Title: UBA2 Ubiquitin-activating enzyme E1 2, Arabidopsis thaliana

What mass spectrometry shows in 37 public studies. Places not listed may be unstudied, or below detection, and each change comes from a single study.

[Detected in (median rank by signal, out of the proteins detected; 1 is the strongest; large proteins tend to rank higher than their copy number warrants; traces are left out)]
• cell suspension culture [rank 470 of 4800 (1 study)]
• mature pollen [rank 710 of 3700 (1 study)]
• seed [rank 1600 of 7800 (1 study)]
• root [rank 1600 of 6600 (5 studies, 350 to 1900)]
• cultured cells [rank 1200 of 3500 (3 studies, 260 to 1300)]
• seedling [rank 1600 of 4900 (12 studies, middle half 960 to 2400)]
• dry seed [rank 1300 of 2800 (1 study)]
• embryo [rank 1100 of 1900 (1 study)]
• whole plant [rank 2200 of 4800 (4 studies, 1100 to 5800)]
• leaf [rank 2200 of 3500 (2 studies, 1900 to 2400)]
• leaf epidermis [rank 2300 of 3700 (1 study)]
• shoot [rank 3200 of 5200 (4 studies, 1900 to 3500)]

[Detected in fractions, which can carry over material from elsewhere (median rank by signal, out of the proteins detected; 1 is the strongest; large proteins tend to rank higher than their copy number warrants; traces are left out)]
• cell suspension culture, soluble fraction [rank 650 of 6000 (1 study)]
• seed, polysomes [rank 1400 of 6400 (1 study)]
• seed, monosomes [rank 1400 of 5900 (1 study)]

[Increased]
• simultaneous copper and iron deficiency vs control, in rosette leaves of hydroponically grown Arabidopsis thaliana Col-0 plants: quantified only in Cu+Fe deficiency (n=4)
• Cvi-0 vs Col-0, imbibed seeds, monosomal fraction, in seeds of Arabidopsis thaliana accession Cvi-0 vs seeds of Arabidopsis thaliana accession Col-0: 2.3-fold (n=3)
• Cvi-0 vs Col-0, imbibed seeds, polysomal fraction, in seeds of Arabidopsis thaliana accession Cvi-0 vs seeds of Arabidopsis thaliana accession Col-0: 3.1-fold (n=3)

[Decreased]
• 72 h white light vs 0 h (etiolated), in whole seedlings of Arabidopsis thaliana Col-0 grown 3 days in the dark: 1.6-fold (n=3)
• 96 h white light vs 0 h (etiolated), in whole seedlings of Arabidopsis thaliana Col-0 grown 3 days in the dark: 2.2-fold (n=3)
• nitrogen starvation vs control with nitrogen, in atg8 nine-gene mutant, in Arabidopsis thaliana plants: 1.6-fold (n=4)

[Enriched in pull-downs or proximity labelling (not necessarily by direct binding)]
• GBPL3-TurboID-3HA pull-down vs wild-type control pull-down, in streptavidin pull-downs from biotin-treated 7-day-old Arabidopsis thaliana seedlings: quantified only in GBPL3 bait (n=2)
• ACINUSΔRSB-TurboID vs TurboID-YFP control, in streptavidin pull-downs from 10-day-old Arabidopsis thaliana seedlings: 3.1-fold (n=3)
• ACINUS ΔRSB-TurboID pull-down vs YFP-TurboID control, in streptavidin pull-downs from biotin-treated Arabidopsis thaliana seedlings expressing TurboID fusions: 2.8-fold (n=3)